Title: Sus scrofa ALDH1L2 – 10-formyltetrahydrofolate dehydrogenase

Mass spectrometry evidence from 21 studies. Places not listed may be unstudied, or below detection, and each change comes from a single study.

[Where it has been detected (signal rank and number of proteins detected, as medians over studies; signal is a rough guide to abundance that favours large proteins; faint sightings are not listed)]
  anterior pituitary cells | no. 490 of 6400 (1 study)
  pancreas | no. 610 of 6500 (2 studies, 250 to 970)
  endometrium | no. 720 of 5100 (1 study)
  lung | no. 620 of 2800 (2 studies, 380 to 850)
  airway leukocytes | no. 590 of 2400 (1 study)
  cerebral cortex | no. 1000 of 4600 (1 study)
  fermented sausage (Sus scrofa with Lactococcus lactis) | no. 650 of 1900 (1 study)
  lung | no. 970 of 4200 (2 studies, 910 to 1000)
  left atrium | no. 1100 of 5200 (1 study)
  lung upper lobe | no. 860 of 2900 (1 study)
  lung lower lobe | no. 900 of 3200 (1 study)
  liver | no. 1100 of 3700 (2 studies, 970 to 1100)
  caudate nucleus | no. 1200 of 5100 (1 study)
  vocal fold | no. 750 of 1600 (1 study)
  right atrium | no. 1400 of 5200 (1 study)
  longissimus dorsi muscle | no. 1400 of 5100 (1 study)
  breast | no. 960 of 2200 (1 study)
  right ventricle | no. 1600 of 5000 (1 study)
  artery | no. 1100 of 2100 (1 study)
  left ventricle | no. 1700 of 5000 (1 study)
  stomach pylorus | no. 1600 of 3000 (1 study)
  skeletal muscle | no. 2000 of 3000 (1 study)
  kidney | no. 2300 of 3300 (1 study)
  pancreatic ductal organoids | no. 4700 of 8300 (1 study)

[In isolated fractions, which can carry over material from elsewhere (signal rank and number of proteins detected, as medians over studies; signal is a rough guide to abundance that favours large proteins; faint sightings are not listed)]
  artery, decellularized extracellular matrix | no. 520 of 2400 (1 study)

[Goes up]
  born to hyperglycemic mothers vs born to normoglycemic mothers [liver of 3-day-old wild-type piglets]: 2.4x (n=9)
  Duchenne muscular dystrophy model (DMD exon 52 deletion) vs wild type [skeletal muscle (tibialis cranialis) of 3.5-month-old pigs]: 1.5x (n=3)